== ZFPL1 Zinc finger protein like 1 in Canis lupus [E2RS23] ==

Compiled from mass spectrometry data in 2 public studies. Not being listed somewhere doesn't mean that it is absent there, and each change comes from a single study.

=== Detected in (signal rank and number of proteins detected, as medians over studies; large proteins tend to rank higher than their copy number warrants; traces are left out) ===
- endothelial colony-forming cells  no. 4100 of 7200 (1 study)

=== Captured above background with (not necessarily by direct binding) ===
- anti-GFP pull-downs from MDCK-C7 cells expressing tagged human claudins or GFP; claudin 11 pull-down vs GFP alone: 2.2-fold (n=4)
- anti-GFP pull-downs from MDCK-C7 cells expressing tagged human claudins or GFP; claudin 12 pull-down vs GFP alone: 2.7-fold (n=4)
- anti-GFP pull-downs from MDCK-C7 cells expressing tagged human claudins or GFP; claudin 14 pull-down vs GFP alone: 2.3-fold (n=4)
- anti-GFP pull-downs from MDCK-C7 cells expressing tagged human claudins or GFP; claudin 15 pull-down vs GFP alone: 3.2-fold (n=4); this study has 3 more such comparisons